ALG12 – Dol-P-Man:Man(7)GlcNAc(2)-PP-Dol alpha-1,6-mannosyltransferase in Homo sapiens

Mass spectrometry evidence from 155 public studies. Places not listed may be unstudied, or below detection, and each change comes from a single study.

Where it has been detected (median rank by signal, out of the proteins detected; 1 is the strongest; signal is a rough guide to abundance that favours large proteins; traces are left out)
skin tumor  #1500 of 6500 (1 study)
exocrine pancreas  #1600 of 5800 (2 studies, 1500 to 1700)
NCI-H660 cells  #2400 of 9500 (1 study)
HT-29 cells  #2700 of 9100 (3 studies, 2400 to 6300)
bile duct  #2100 of 4600 (1 study)
pancreatic islets  #2600 of 6900 (1 study)
CD8+ T cell clones  #1600 of 2800 (1 study)
cultured adipocytes  #2400 of 6000 (1 study)
diffuse intrinsic pontine glioma cells  #1800 of 3300 (1 study)
articular chondrocytes  #2700 of 7200 (1 study)
intestinal organoid monolayers (Homo sapiens with microbial community)  #2600 of 6300 (1 study)
subcutaneous adipose tissue  #2100 of 3900 (1 study)
induced hepatocytes  #2600 of 5900 (1 study)
2-cell embryo  #2700 of 6100 (1 study)
Huh7 cells  #3100 of 7800 (4 studies, 1800 to 6200)
QBI-293 cells  #2900 of 7000 (1 study)
thoracic aorta  #2900 of 6800 (1 study)
jejunal enterocytes  #2800 of 6200 (1 study)
organotypic epidermis  #2900 of 6700 (1 study)
valve interstitial cells  #3100 of 7600 (1 study)
kidney  #2900 of 6400 (1 study)
germinal vesicle oocytes  #2900 of 6000 (1 study)
hepatocytes  #2800 of 5100 (3 studies, 1900 to 2900)
breast tumor  #2700 of 4600 (1 study)
CD4+ T cells  #3500 of 7700 (2 studies, 3300 to 3700)
BE(2)-C cells  #3400 of 7400 (1 study)
primary hepatocytes  #3000 of 5400 (2 studies, 2700 to 3300)
mesangial cells  #3400 of 6800 (1 study)
medulloblastoma  #3800 of 8200 (1 study)
KM12 cells  #3400 of 6700 (1 study)
D283 Med cells  #4100 of 9600 (1 study)
head and neck squamous cell carcinoma tumor  #4000 of 9200 (1 study)
pancreas  #3100 of 5500 (2 studies, 2200 to 4000)
medulloblastoma tumor  #3800 of 8300 (1 study)
hepatic stellate cells  #3400 of 6400 (1 study)
granulosa cells  #3200 of 5700 (1 study)
liver  #3100 of 5100 (7 studies, 1500 to 3800)
HepG2 cells  #4000 of 8200 (6 studies, 1600 to 6400)
H441 cells  #3900 of 7700 (2 studies, 3800 to 4000)
U251 cells  #3300 of 5400 (1 study)
dermal fibroblasts  #3800 of 7100 (2 studies, 3100 to 4500)
Flp-In T-REx 293 cells  #4200 of 8300 (1 study)
urinary bladder  #3100 of 4600 (1 study)
HEK293T cells  #4100 of 7800 (5 studies, 2000 to 5500)
jejunal mucosa  #3700 of 6400 (1 study)
prostate cancer organoids  #3900 of 7100 (1 study)
iPSC-derived endothelial cells  #4000 of 6700 (1 study)
blood outgrowth endothelial cells  #4400 of 8300 (1 study)
iPSC-derived cardiomyocytes  #4500 of 8800 (2 studies, 4100 to 5000)
CD4+CCR6+ T cells  #3400 of 5000 (1 study)
Calu-3 cells (Homo sapiens with Severe acute respiratory syndrome coronavirus 2)  #3700 of 5700 (2 studies, 2300 to 5200)
OV231 cells  #4200 of 7200 (1 study)
PC-3 cells  #4100 of 6900 (3 studies, 1600 to 4500)
induced pluripotent stem cells  #4400 of 7900 (5 studies, 4000 to 5100)
patient-derived tumoroids  #4100 of 6600 (1 study)
LNCaP cells  #4500 of 7700 (2 studies, 4200 to 4700)
HCT116 cells  #4400 of 7400 (1 study)
peripheral blood leukemia cells  #3900 of 5500 (1 study)
liver endothelial cells  #4800 of 8400 (1 study)
jejunal enteroids  #4300 of 6700 (1 study)
iPSC-derived midbrain dopaminergic neurons  #4400 of 6800 (2 studies, 4000 to 4700)
endothelial colony forming cells  #4800 of 8300 (1 study)
HEK293 cells  #4700 of 7700 (11 studies, middle half 4200 to 5200)
cerebral organoids  #4700 of 7800 (1 study)
GSC456 glioblastoma stem cells  #4500 of 7000 (1 study)
HAP1 cells  #4700 of 7800 (4 studies, 4400 to 5800)
lentoid bodies  #5000 of 8700 (1 study)
colorectal tumor  #5400 of 10000 (1 study)
PSN1 cells  #5100 of 8900 (1 study)
pancreatic tumor  #4700 of 7600 (1 study)
aortic endothelial cells  #5100 of 8600 (1 study)
Merkel cell carcinoma xenograft tumor (Homo sapiens with Mus musculus)  #5700 of 11000 (1 study)
kidney endothelial cells  #5100 of 8500 (1 study)
brain endothelial cells  #5100 of 8500 (1 study)
HUVEC  #5200 of 8500 (1 study)
iPSC-derived macrophages  #5500 of 9100 (1 study)
cardiac endothelial cells  #5300 of 8400 (1 study)
SH-SY5Y cells  #5100 of 8000 (2 studies, 4500 to 5800)
lung endothelial cells  #5300 of 8500 (1 study)
placenta barrier model  #5000 of 7200 (1 study)
A549 cells  #5100 of 7500 (3 studies, 3000 to 5400)
MV4-11 cells  #5300 of 8100 (2 studies, 4100 to 6500)
microglia  #5000 of 7200 (1 study)
iPSC-derived neurons  #5100 of 7400 (2 studies, 4400 to 5700)
MDA-MB-231 cells  #5800 of 9300 (2 studies, 5500 to 6000)
T-REx-293 cells  #5700 of 8900 (1 study)
HT-1080 cells  #5700 of 8900 (1 study)
PANC-1 cells  #5600 of 8400 (1 study)
U2OS cells  #5600 of 8300 (2 studies, 5500 to 5600)
HEK293 Flp-In cells  #5600 of 8400 (1 study)
MCF10A cells  #5600 of 8300 (2 studies, 4800 to 6400)
SW480 cells  #5900 of 8800 (2 studies, 5500 to 6300)
trophectoderm-like cells  #5800 of 8600 (1 study)
prostate cancer cells  #6100 of 9600 (1 study)
OVCAR-3 cells  #5900 of 8700 (2 studies, 5100 to 6700)
DLD-1 cells  #6200 of 9300 (2 studies, 6000 to 6500)
ovarian tumor  #6200 of 8900 (1 study)

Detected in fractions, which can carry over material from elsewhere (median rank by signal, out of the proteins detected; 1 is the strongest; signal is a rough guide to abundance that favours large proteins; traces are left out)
lung adenocarcinoma cell lines, membranes  #630 of 2200 (1 study)
Caco-2 cells, membranes  #750 of 2600 (1 study)
NGP cells, plasma membrane  #1300 of 5500 (1 study)
NB-EBC1 cells, plasma membrane  #1500 of 5000 (1 study)

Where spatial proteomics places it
endoplasmic reticulum  liver, HEK293 cells, SGBS adipocytes

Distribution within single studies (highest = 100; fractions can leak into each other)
HCC70 cells 100, HCC1569 cells 97, SK-BR-3 cells 66, HCC1937 cells 57, down to HCC1954 cells 40
hepatocytes 100, hepatic stellate cells 25, Kupffer cells 13, liver sinusoidal endothelial cells 6
Caco-2 cells membranes 100, PNT2 cells membranes 40, SK-BR-3 cells membranes 15
stromal vascular fraction 100, white adipose tissue 94, adipocytes 40
SNU-182 cells 100, Huh7 cells 75, HepG2 cells 74, PLC/PRF/5 cells 71, down to PH5CH hepatocytes 34
SNU-182 cells 100, Huh7 cells 74, HepG2 cells 74, PLC/PRF/5 cells 71, down to PH5CM-LTb1 cells 20
fractions of MDA-MB-231 cells: motile vesicles 100, large extracellular vesicles 92, blebbisomes 54, small extracellular vesicles 3

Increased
human ASC/TERT1 adipose-derived mesenchymal stem cells carrying an empty vector; osteogenic induction for 14 days vs growth medium (day 0), mock control cells: 3.2× (n=3)
human bone marrow-derived mesenchymal stromal cells expanded in culture; adipogenic differentiation (14 days) vs undifferentiated: 1.8× (n=5)
human Calu-3 lung adenocarcinoma cells; ancestral SARS-CoV-2 (3 days) vs not infected: 1.3× (n=3)
human HEK293 wild-type cells; hypoxia (1% O2, 1 week) vs normoxia (21% O2): 2× (n=3)
human HEK293T cells; chronic heat stress 39 °C for 4 days vs 37 °C, Hsp90β knockout: 1.7× (n=3)
human HMC3 microglial cells; Torin2 (24 h) vs DMSO: 2× (n=3)
human HT-1080 fibrosarcoma cells; RSL3 vs vehicle (DMSO): 1.4× (n=3)
induced hepatocytes differentiated from human iPSCs in culture vs human induced pluripotent stem cells; induced hepatocytes vs iPSCs, both control: 1.9× (n=5)
H9 human embryonic stem cells differentiating into induced neurons by NGN2 induction; day 10 vs day 0 of neuronal differentiation: 1.3× (n=2)
H9 human embryonic stem cells differentiating into induced neurons by NGN2 induction; day 12 vs day 0 of neuronal differentiation: 1.3× (n=2)
human Ff-I01 iPSCs differentiated into hepatocyte-like cells in 2D culture; day 4 of differentiation vs day 0 iPSCs: 2.4× (n=2)
human Ff-I01 iPSCs differentiated into hepatocyte-like cells in 2D culture; day 7 of differentiation vs day 0 iPSCs: 2.4× (n=3)
human Ff-I01 iPSCs differentiated into hepatocyte-like cells in 2D culture; day 9 of differentiation vs day 0 iPSCs: 2.4× (n=3)
human Ff-I01 iPSCs differentiated into hepatocyte-like cells in 2D culture; day 11 of differentiation vs day 0 iPSCs: 2× (n=3); this study has 3 more such comparisons
human LNCaP cells grown in charcoal-stripped serum medium; 10 nM R1881 vs ethanol vehicle: 1.6× (n=3)
membrane proteins from human lung adenocarcinoma cell lines; CL1-5 cell line vs CL1-0 cell line: 1.5× (n=3)
human MDA-MB-231 breast cancer cells; palbociclib (7 days) vs DMSO, in serum-containing medium: 1.3× (n=2)
human ReNcell neural stem cells differentiated into neurons; day 3 vs day 0 of neuronal induction, 2D culture: 1.4× (n=2)
human ReNcell neural stem cells differentiated into neurons; day 8 vs day 0 of neuronal induction, 2D culture: 1.8× (n=2)
human ReNcell neural stem cells differentiated into neurons; day 18 vs day 0 of neuronal induction, 2D culture: 1.8× (n=2)
human ReNcell neural stem cells differentiated into neurons; day 3 vs day 0 of neuronal induction, 3D culture: 1.3× (n=2); this study has 2 more such comparisons
human SW1222 colorectal cancer cells; hypoxia vs normoxia, both at pH 7.4: 1.6× (n=3)

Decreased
laser-microdissected epithelial cells from human fallopian tube lesions and high-grade serous carcinoma; invasive carcinoma vs FOXJ1-negative epithelium: 2.5× (n=6)
human HEK293T cells; NDUFS2 knockout vs wild type: 1.5× (n=3)
human MCF7 breast cancer cells; long-term estrogen-deprived (LTED) vs parental, both serum-starved and unstimulated: 2.1× (n=3)
in vitro differentiated human SGBS adipocytes; 10 µM TCBPA vs DMSO (8 days): 1.5× (n=4)
human UM-Chor1 chordoma cells expressing Cas9; TBXT-inhibiting DARPin D4 vs control DARPin E3_5, both with non-targeting sgRNA: 1.6× (n=3)
human UM-Chor1 chordoma cells expressing Cas9; TBXT-inhibiting DARPin D4 vs control DARPin E3_5, both with IGFBP3 knockout: 1.7× (n=3)

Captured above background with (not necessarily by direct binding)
neutravidin pull-downs of clicked probe-labeled proteins from human epithelial cancer cells; x-alk-TA probe with UV vs without UV: quantified only in x-alk-TA UV (n=4)

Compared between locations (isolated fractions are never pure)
Homo sapiens; primary adipocytes vs stromal vascular fraction: 2.5× lower (n=7)
Homo sapiens; hepatic stellate cells vs hepatocytes: 3.8× lower (n=3)
Homo sapiens; HepG2 cells vs PH5CH hepatocytes: 2.1× higher (n=3)
Homo sapiens; liver sinusoidal endothelial cells vs hepatocytes: 16× lower (n=3)
extracellular vesicles from human MDA-MB-231 breast cancer cells; MoVes vs small EVs: 32× higher (n=3)
Homo sapiens; islets vs exocrine tissue, non-pregnant: 1.7× lower (n=6)